**LOC_Os03g60870 (Os03g0823700 protein), Oryza sativa**

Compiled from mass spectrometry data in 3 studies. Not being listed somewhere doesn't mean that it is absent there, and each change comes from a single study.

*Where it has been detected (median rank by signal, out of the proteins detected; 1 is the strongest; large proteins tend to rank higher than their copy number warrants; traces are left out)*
* leaf — rank 1000 of 4500 (2 studies, 700 to 1300)
* leaf (Oryza sativa with Magnaporthe oryzae) — rank 760 of 2300 (1 study)
* shoot — rank 2600 of 4300 (1 study)
* shoot (Oryza sativa with Rhizoctonia solani) — rank 2700 of 4300 (1 study)

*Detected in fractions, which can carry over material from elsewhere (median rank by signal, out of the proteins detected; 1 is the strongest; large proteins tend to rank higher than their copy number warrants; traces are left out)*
* shoot, extracellular vesicles — rank 1200 of 3900 (1 study)